== Bdbt, Protein Bride of doubletime in Drosophila melanogaster ==

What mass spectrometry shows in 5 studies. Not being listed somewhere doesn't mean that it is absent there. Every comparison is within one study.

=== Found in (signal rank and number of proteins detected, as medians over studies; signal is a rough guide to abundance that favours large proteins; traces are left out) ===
S2R+ cells  #1300 of 4200 (1 study)
preblastoderm embryo extract  #1200 of 2500 (1 study)
testis  #2900 of 5700 (1 study)

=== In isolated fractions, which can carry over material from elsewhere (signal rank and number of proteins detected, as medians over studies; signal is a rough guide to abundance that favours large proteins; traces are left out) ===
L2-4 cells, soluble nuclear extract  #900 of 3800 (1 study)
L2-4 cells, chromatin  #980 of 3400 (1 study)

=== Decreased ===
dissected guts of adult female Drosophila melanogaster | P. entomophila infection (16 h) vs uninfected | 2.7× (n=5)